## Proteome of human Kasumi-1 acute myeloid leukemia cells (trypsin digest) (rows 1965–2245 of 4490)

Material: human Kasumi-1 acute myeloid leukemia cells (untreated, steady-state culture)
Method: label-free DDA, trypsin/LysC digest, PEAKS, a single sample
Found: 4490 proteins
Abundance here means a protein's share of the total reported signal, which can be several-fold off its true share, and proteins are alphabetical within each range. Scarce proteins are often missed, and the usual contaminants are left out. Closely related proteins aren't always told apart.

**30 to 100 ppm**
Aladin (AAAS) [Q9NRG9]; Protein argonaute-2 (AGO2) [Q9UKV8]; A-kinase anchor protein 1, mitochondrial (AKAP1) [Q92667]; AT-rich interactive domain-containing protein 3A (ARID3A) [Q99856]; Core-binding factor subunit beta (CBFB) [Q13951]; Cleavage stimulation factor subunit 2 tau variant (CSTF2T) [Q9H0L4]; Erlin-1 (ERLIN1) [O75477]; (3R)-3-hydroxyacyl-CoA dehydrogenase (HSD17B8) [Q92506]; Kinesin-like protein KIF22 (KIF22) [Q14807]; Protein KRI1 homolog (KRI1) [Q8N9T8]; Large ribosomal subunit protein mL37 (MRPL37) [Q9BZE1]; NADH dehydrogenase [ubiquinone] flavoprotein 3, mitochondrial (NDUFV3) [P56181]; Lymphokine-activated killer T-cell-originated protein kinase (PBK) [Q96KB5]; Serine/threonine-protein phosphatase 4 regulatory subunit 1 (PPP4R1) [Q8TF05]; Serine/threonine-protein phosphatase 4 regulatory subunit 3B (PPP4R3B) [Q5MIZ7]; DNA primase small subunit (PRIM1) [P49642]; Phosphoserine phosphatase (PSPH) [P78330]; Ras-related protein Rab-21 (RAB21) [Q9UL25].
RING finger protein 214 (RNF214) [Q8ND24]; Ribonuclease P protein subunit p38 (RPP38) [P78345]; Ras-responsive element-binding protein 1 (RREB1) [Q92766]; Signal-induced proliferation-associated protein 1 (SIPA1) [Q96FS4]; Kanadaptin (SLC4A1AP) [Q9BWU0]; Serine/threonine-protein kinase 26 (STK26) [Q9P289]; Serine/threonine-protein kinase 4 (STK4) [Q13043]; Transcription initiation factor TFIID subunit 10 (TAF10) [Q12962]; Mitochondrial import receptor subunit TOM6 homolog (TOMM6) [Q96B49]; Torsin-1A-interacting protein 2 (TOR1AIP2) [Q8NFQ8]; Ubiquitin-conjugating enzyme E2 T (UBE2T) [Q9NPD8]; Ubiquitin carboxyl-terminal hydrolase 4 (USP4) [Q13107]; Vacuolar protein sorting-associated protein 4A (VPS4A) [Q9UN37]; WW domain-binding protein 2 (WBP2) [Q969T9].

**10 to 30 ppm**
Costars family protein ABRACL (ABRACL) [Q9P1F3]; BRISC complex subunit Abraxas 2 (ABRAXAS2) [Q15018]; Arf-GAP with coiled-coil, ANK repeat and PH domain-containing protein 2 (ACAP2) [Q15057]; Alpha-actinin-1 (ACTN1) [P12814]; Disintegrin and metalloproteinase domain-containing protein 17 (ADAM17) [P78536]; Aminoacyl tRNA synthase complex-interacting multifunctional protein 2 (AIMP2) [Q13155]; Anaphase-promoting complex subunit 5 (ANAPC5) [Q9UJX4]; Ankyrin repeat and LEM domain-containing protein 2 (ANKLE2) [Q86XL3]; AP-1 complex subunit gamma-like 2 (AP1G2) [O75843]; RNA helicase aquarius (AQR) [O60306]; Brefeldin A-inhibited guanine nucleotide-exchange protein 2 (ARFGEF2) [Q9Y6D5].
AT-rich interactive domain-containing protein 1A (ARID1A) [O14497]; E3 ubiquitin-protein ligase ARIH1 (ARIH1) [Q9Y4X5]; ADP-ribosylation factor-like protein 6-interacting protein 1 (ARL6IP1) [Q15041]; Actin-related protein 2/3 complex subunit 4 (ARPC4) [P59998]; cAMP-regulated phosphoprotein 19 (ARPP19) [P56211]; Activating signal cointegrator 1 complex subunit 2 (ASCC2) [Q9H1I8]; Ubiquitin-like-conjugating enzyme ATG3 (ATG3) [Q9NT62]; ATP synthase F(0) complex subunit k, mitochondrial (ATP5MK) [Q96IX5]; V-type proton ATPase subunit S1 (ATP6AP1) [Q15904]; V-type proton ATPase subunit F (ATP6V1F) [Q16864]; BAG family molecular chaperone regulator 5 (BAG5) [Q9UL15].
Bromodomain adjacent to zinc finger domain protein 2A (BAZ2A) [Q9UIF9]; 2-oxoisovalerate dehydrogenase subunit alpha, mitochondrial (BCKDHA) [P12694]; Vesicle transport protein SEC20 (BNIP1) [Q12981]; Calcium/calmodulin-dependent protein kinase kinase 2 (CAMKK2) [Q96RR4]; Histone-arginine methyltransferase CARM1 (CARM1) [Q86X55]; Chromobox protein homolog 1 (CBX1) [P83916]; Coiled-coil domain-containing protein 22 (CCDC22) [O60826]; G2/mitotic-specific cyclin-B1 (CCNB1) [P14635]; CD151 antigen (CD151) [P48509]; CMRF35-like molecule 1 (CD300LF) [Q8TDQ1]; Leukocyte surface antigen CD47 (CD47) [Q08722].
Codanin-1 (CDAN1) [Q8IWY9]; Translation initiation factor eIF2 assembly protein (CDC123) [O75794]; Cell division cycle protein 27 homolog (CDC27) [P30260]; Cyclin-dependent kinase 12 (CDK12) [Q9NYV4]; Cyclin-dependent kinase 7 (CDK7) [P50613]; Cyclin-dependent kinase 4 inhibitor C (CDKN2C) [P42773]; Craniofacial development protein 1 (CFDP1) [Q9UEE9]; Chromatin assembly factor 1 subunit A (CHAF1A) [Q13111]; Chromatin assembly factor 1 subunit B (CHAF1B) [Q13112]; Serine/threonine-protein kinase Chk1 (CHEK1) [O14757]; Charged multivesicular body protein 1a (CHMP1A) [Q9HD42].
Probable cytosolic iron-sulfur protein assembly protein CIAO1 (CIAO1) [O76071]; Putative lipid scramblase CLPTM1 (CLPTM1) [O96005]; Carboxymethylenebutenolidase homolog (CMBL) [Q96DG6]; CCR4-NOT transcription complex subunit 3 (CNOT3) [O75175]; CCR4-NOT transcription complex subunit 9 (CNOT9) [Q92600]; COMM domain-containing protein 9 (COMMD9) [Q9P000]; COP9 signalosome complex subunit 5 (COPS5) [Q92905]; COP9 signalosome complex subunit 6 (COPS6) [Q7L5N1]; Cytochrome c oxidase subunit 6B1 (COX6B1) [P14854]; Cleavage and polyadenylation specificity factor subunit 3 (CPSF3) [Q9UKF6]; Crooked neck-like protein 1 (CRNKL1) [Q9BZJ0].
C-terminal-binding protein 1 (CTBP1) [Q13363]; Protein CutA (CUTA) [O60888]; Cytochrome b5 (CYB5A) [P00167]; DDB1- and CUL4-associated factor 1 (DCAF1) [Q9Y4B6]; Dephospho-CoA kinase domain-containing protein (DCAKD) [Q8WVC6]; Probable ATP-dependent RNA helicase DDX56 (DDX56) [Q9NY93]; DNA fragmentation factor subunit alpha (DFFA) [O00273]; Diacylglycerol kinase zeta (DGKZ) [Q13574]; Dehydrogenase/reductase SDR family member 7 (DHRS7) [Q9Y394]; ATP-dependent RNA helicase DHX33 (DHX33) [Q9H6R0]; Dr1-associated corepressor (DRAP1) [Q14919].
Enoyl-CoA delta isomerase 1, mitochondrial (ECI1) [P42126]; Evolutionarily conserved signaling intermediate in Toll pathway, mitochondrial (ECSIT) [Q9BQ95]; Eukaryotic elongation factor 2 kinase (EEF2K) [O00418]; EF-hand domain-containing protein D2 (EFHD2) [Q96C19]; Ephrin-B1 (EFNB1) [P98172]; Egl nine homolog 1 (EGLN1) [Q9GZT9]; Probable RNA-binding protein EIF1AD (EIF1AD) [Q8N9N8]; Elongator complex protein 3 (ELP3) [Q9H9T3]; ER membrane protein complex subunit 1 (EMC1) [Q8N766]; Epoxide hydrolase 1 (EPHX1) [P07099]; GTPase Era, mitochondrial (ERAL1) [O75616].
Endoplasmic reticulum-Golgi intermediate compartment protein 3 (ERGIC3) [Q9Y282]; Transcription factor ETV6 (ETV6) [P41212]; Exocyst complex component 5 (EXOC5) [O00471]; Protein FAM91A1 (FAM91A1) [Q658Y4]; Fatty acyl-CoA reductase 1 (FAR1) [Q8WVX9]; FYVE, RhoGEF and PH domain-containing protein 3 (FGD3) [Q5JSP0]; Forkhead box protein K1 (FOXK1) [P85037]; Forkhead box protein K2 (FOXK2) [Q01167]; Glutamate--cysteine ligase catalytic subunit (GCLC) [P48506]; Glycine cleavage system H protein, mitochondrial (GCSH) [P23434]; mRNA export factor GLE1 (GLE1) [Q53GS7].
Golgi apparatus protein 1 (GLG1) [Q92896]; Guanine nucleotide-binding protein G(q) subunit alpha (GNAQ) [P50148]; Guanine nucleotide-binding protein G(I)/G(S)/G(O) subunit gamma-2 (GNG2) [P59768]; N-acetylglucosamine-6-sulfatase (GNS) [P15586]; G patch domain-containing protein 11 (GPATCH11) [Q8N954]; Gephyrin (GPHN) [Q9NQX3]; HAUS augmin-like complex subunit 5 (HAUS5) [O94927]; Beta-hexosaminidase subunit alpha (HEXA) [P06865]; Beta-hexosaminidase subunit beta (HEXB) [P07686]; Porphobilinogen deaminase (HMBS) [P08397]; 4-hydroxyphenylpyruvate dioxygenase-like protein (HPDL) [Q96IR7].
Heat shock factor protein 1 (HSF1) [Q00613]; Heat shock 70 kDa protein 13 (HSPA13) [P48723]; 17S U2 SnRNP complex component HTATSF1 (HTATSF1) [O43719]; Huntingtin-interacting protein K (HYPK) [Q9NX55]; NF-kappa-B essential modulator (IKBKG) [Q9Y6K9]; Interleukin-18 (IL18) [Q14116]; Interleukin-18 receptor 1 (IL18R1) [Q13478]; Integrin-linked kinase-associated serine/threonine phosphatase 2C (ILKAP) [Q9H0C8]; U3 small nucleolar ribonucleoprotein protein IMP4 (IMP4) [Q96G21]; Phosphatidylinositol 3,4,5-trisphosphate 5-phosphatase 2 (INPPL1) [O15357]; Isochorismatase domain-containing protein 2 (ISOC2) [Q96AB3].
Pre-mRNA-splicing factor ISY1 homolog (ISY1) [Q9ULR0]; Kelch-like ECH-associated protein 1 (KEAP1) [Q14145]; Kinetochore-associated protein 1 (KNTC1) [P50748]; Glutathione S-transferase LANCL1 (LANCL1) [O43813]; La-related protein 4 (LARP4) [Q71RC2]; Leucine--tRNA ligase, mitochondrial (LARS2) [Q15031]; Lysocardiolipin acyltransferase 1 (LCLAT1) [Q6UWP7]; Low-density lipoprotein receptor (LDLR) [P01130]; Leucyl-cystinyl aminopeptidase (LNPEP) [Q9UIQ6]; Leucine zipper protein 1 (LUZP1) [Q86V48]; Protein LZIC (LZIC) [Q8WZA0].
Acyl-coenzyme A thioesterase MBLAC2 (MBLAC2) [Q68D91]; Enoyl-[acyl-carrier-protein] reductase, mitochondrial (MECR) [Q9BV79]; Mediator of RNA polymerase II transcription subunit 27 (MED27) [Q6P2C8]; RNA N(6)-adenosine-methyltransferase METTL16 (METTL16) [Q86W50]; Microfibrillar-associated protein 1 (MFAP1) [P55081]; Mortality factor 4-like protein 1 (MORF4L1) [Q9UBU8]; Large ribosomal subunit protein bL27m (MRPL27) [Q9P0M9]; Large ribosomal subunit protein mL45 (MRPL45) [Q9BRJ2]; Large ribosomal subunit protein mL48 (MRPL48) [Q96GC5]; Small ribosomal subunit protein uS12m (MRPS12) [O15235]; Small ribosomal subunit protein mS26 (MRPS26) [Q9BYN8].
Small ribosomal subunit protein mS31 (MRPS31) [Q92665]; Glutamine-dependent NAD(+) synthetase (NADSYN1) [Q6IA69]; N-acetyl-D-glucosamine kinase (NAGK) [Q9UJ70]; Nectin-1 (NECTIN1) [Q15223]; Negative elongation factor B (NELFB) [Q8WX92]; Nipped-B-like protein (NIPBL) [Q6KC79]; 60S ribosomal export protein NMD3 (NMD3) [Q96D46]; Nucleolar MIF4G domain-containing protein 1 (NOM1) [Q5C9Z4]; Diphosphoinositol polyphosphate phosphohydrolase 2 (NUDT4) [Q9NZJ9]; FMR1-interacting protein NUFIP2 (NUFIP2) [Q7Z417]; Nuclear mitotic apparatus protein 1 (NUMA1) [Q14980].
Nuclear pore complex protein Nup107 (NUP107) [P57740]; Nuclear pore complex protein Nup160 (NUP160) [Q12769]; Ubiquitin thioesterase otulin (OTULIN) [Q96BN8]; Phosphofurin acidic cluster sorting protein 1 (PACS1) [Q6VY07]; Bifunctional phosphoribosylaminoimidazole carboxylase/phosphoribosylaminoimidazole succinocarboxamide synthetase (PAICS) [P22234]; Bifunctional 3'-phosphoadenosine 5'-phosphosulfate synthase 1 (PAPSS1) [O43252]; Pre-B-cell leukemia transcription factor-interacting protein 1 (PBXIP1) [Q96AQ6]; Pyruvate carboxylase, mitochondrial (PC) [P11498]; Pre-mRNA cleavage complex 2 protein Pcf11 (PCF11) [O94913]; Protein-L-isoaspartate O-methyltransferase domain-containing protein 1 (PCMTD1) [Q96MG8]; 2',5'-phosphodiesterase 12 (PDE12) [Q6L8Q7].
p53 and DNA damage-regulated protein 1 (PDRG1) [Q9NUG6]; Pyridoxal-dependent decarboxylase domain-containing protein 1 (PDXDC1) [Q6P996]; Pyridoxal kinase (PDXK) [O00764]; Xaa-Pro dipeptidase (PEPD) [P12955]; Membrane-associated progesterone receptor component 1 (PGRMC1) [O00264]; PHD finger protein 3 (PHF3) [Q92576]; PHD finger protein 6 (PHF6) [Q8IWS0]; GPI-anchor transamidase component PIGS (PIGS) [Q96S52]; Phosphatidylinositol 3-kinase catalytic subunit type 3 (PIK3C3) [Q8NEB9]; Peptidyl-prolyl cis-trans isomerase NIMA-interacting 4 (PIN4) [Q9Y237]; Cytosolic phospholipase A2 (PLA2G4A) [P47712].
Perilipin-2 (PLIN2) [Q99541]; DNA polymerase alpha catalytic subunit (POLA1) [P09884]; Polymerase delta-interacting protein 2 (POLDIP2) [Q9Y2S7]; DNA polymerase subunit gamma-1 (POLG) [P54098]; Inositol hexakisphosphate and diphosphoinositol-pentakisphosphate kinase 2 (PPIP5K2) [O43314]; Serine/threonine-protein phosphatase 1 regulatory subunit 10 (PPP1R10) [Q96QC0]; Protein phosphatase 3 catalytic subunit alpha (PPP3CA) [Q08209]; Calcineurin subunit B type 1 (PPP3R1) [P63098]; Proline-rich protein PRCC (PRCC) [Q92733]; Pre-mRNA-processing factor 39 (PRPF39) [Q86UA1]; Peroxiredoxin-like 2A (PRXL2A) [Q9BRX8].
26S proteasome non-ATPase regulatory subunit 2 (PSMD2) [Q13200]; 26S proteasome non-ATPase regulatory subunit 8 (PSMD8) [P48556]; Proteasome activator complex subunit 4 (PSME4) [Q14997]; Proteasome assembly chaperone 1 (PSMG1) [O95456]; Tyrosine-protein phosphatase non-receptor type 18 (PTPN18) [Q99952]; Partner of Y14 and mago (PYM1) [Q9BRP8]; Transcriptional regulator QRICH1 (QRICH1) [Q2TAL8]; Ras-related protein Rab-44 (RAB44) [Q7Z6P3]; Ras-related protein Rab-6A (RAB6A) [P20340]; Rab-like protein 3 (RABL3) [Q5HYI8]; Rac GTPase-activating protein 1 (RACGAP1) [Q9H0H5].
Ras-related protein Rap-1A (RAP1A) [P62834]; RNA-binding protein 12B (RBM12B) [Q8IXT5]; Retinol dehydrogenase 13 (RDH13) [Q8NBN7]; Ribosomal oxygenase 1 (RIOX1) [Q9H6W3]; Ribosomal oxygenase 2 (RIOX2) [Q8IUF8]; Ribonuclease H2 subunit C (RNASEH2C) [Q8TDP1]; E3 ubiquitin-protein ligase RING2 (RNF2) [Q99496]; E3 ubiquitin-protein ligase BRE1A (RNF20) [Q5VTR2]; Ribosome production factor 2 homolog (RPF2) [Q9H7B2]; Ribonucleoside-diphosphate reductase subunit M2 (RRM2) [P31350]; Lysine-specific demethylase RSBN1L (RSBN1L) [Q6PCB5].
Replication termination factor 2 (RTF2) [Q9BY42]; Serine--tRNA ligase, mitochondrial (SARS2) [Q9NP81]; SR-related and CTD-associated factor 4 (SCAF4) [O95104]; Secretory carrier-associated membrane protein 3 (SCAMP3) [O14828]; Protein SCO2 homolog, mitochondrial (SCO2) [O43819]; Sterol carrier protein 2 (SCP2) [P22307]; SH2 domain-containing protein 4A (SH2D4A) [Q9H788]; Metal cation symporter ZIP14 (SLC39A14) [Q15043]; Zinc transporter SLC39A7 (SLC39A7) [Q92504]; Transcription factor Sp1 (SP1) [P08047]; SPARC (SPARC) [P09486].
Signal peptidase complex subunit 2 (SPCS2) [Q15005]; Signal peptidase complex subunit 3 (SPCS3) [P61009]; S1 RNA-binding domain-containing protein 1 (SRBD1) [Q8N5C6]; Protein SSXT (SS18) [Q15532]; Signal transducing adapter molecule 2 (STAM2) [O75886]; Signal transducer and activator of transcription 5A (STAT5A) [P42229]; Striatin-3 (STRN3) [Q13033]; Syntaxin-binding protein 2 (STXBP2) [Q15833]; Succinate--CoA ligase [ADP/GDP-forming] subunit alpha, mitochondrial (SUCLG1) [P53597]; Synaptogyrin-1 (SYNGR1) [O43759]; SUZ RNA-binding domain-containing (SZRD1) [Q7Z422].
Transcription initiation factor TFIID subunit 4 (TAF4) [O00268]; Threonine--tRNA ligase, mitochondrial (TARS2) [Q9BW92]; Tubulin-specific chaperone E (TBCE) [Q15813]; Serine/threonine-protein kinase TBK1 (TBK1) [Q9UHD2]; THO complex subunit 5 (THOC5) [Q13769]; Thymocyte nuclear protein 1 (THYN1) [Q9P016]; Complex I assembly factor TIMMDC1, mitochondrial (TIMMDC1) [Q9NPL8]; Transmembrane 9 superfamily member 2 (TM9SF2) [Q99805]; TATA element modulatory factor (TMF1) [P82094]; Tonsoku-like protein (TONSL) [Q96HA7]; TRAF-type zinc finger domain-containing protein 1 (TRAFD1) [O14545].
Trafficking protein particle complex subunit 3 (TRAPPC3) [O43617]; TP53-regulated inhibitor of apoptosis 1 (TRIAP1) [O43715]; tRNA (guanine(37)-N(1))-methyltransferase (TRMT5) [Q32P41]; Elongation factor Ts, mitochondrial (TSFM) [P43897]; Pre-rRNA-processing protein TSR1 homolog (TSR1) [Q2NL82]; Regulator of nonsense transcripts 2 (UPF2) [Q9HAU5]; Ubiquitin carboxyl-terminal hydrolase 9X (USP9X) [Q93008]; U3 small nucleolar RNA-associated protein 25 homolog (UTP25) [Q68CQ4]; U3 small nucleolar RNA-associated protein 4 homolog (UTP4) [Q969X6]; Vacuolar protein sorting-associated protein 11 homolog (VPS11) [Q9H270]; Vacuolar protein sorting-associated protein 51 homolog (VPS51) [Q9UID3].
WASH complex subunit 5 (WASHC5) [Q12768]; Pre-mRNA-splicing regulator WTAP (WTAP) [Q15007]; 5'-3' exoribonuclease 1 (XRN1) [Q8IZH2]; ATP-dependent zinc metalloprotease YME1L1 (YME1L1) [Q96TA2]; Zinc finger CCHC domain-containing protein 8 (ZCCHC8) [Q6NZY4]; Zinc finger protein 428 (ZNF428) [Q96B54]; Cytoplasmic 60S subunit biogenesis factor ZNF622 (ZNF622) [Q969S3].